Klk14 – Kallikrein-14 in Mus musculus

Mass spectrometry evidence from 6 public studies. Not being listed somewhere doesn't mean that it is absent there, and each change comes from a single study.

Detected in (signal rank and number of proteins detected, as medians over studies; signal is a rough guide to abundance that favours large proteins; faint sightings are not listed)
- saliva: #98 of 2700 (1 study)
- oral lavage: #140 of 200 (1 study)
- tear fluid: #450 of 1100 (1 study)
- brain: #5300 of 11000 (1 study)
- kidney: #5400 of 11000 (1 study)
- liver: #5600 of 11000 (1 study)

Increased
- imiquimod with vehicle gel vs vehicle gel only [back skin of adult mice]: quantified only in IMQ + vehicle (n=6)

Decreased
- CYLD-deficient vs wild-type, day 4 of reprogramming [mouse embryonic fibroblasts and early iPSC colonies during reprogramming with Yamanaka factors]: 6.5x (n=3)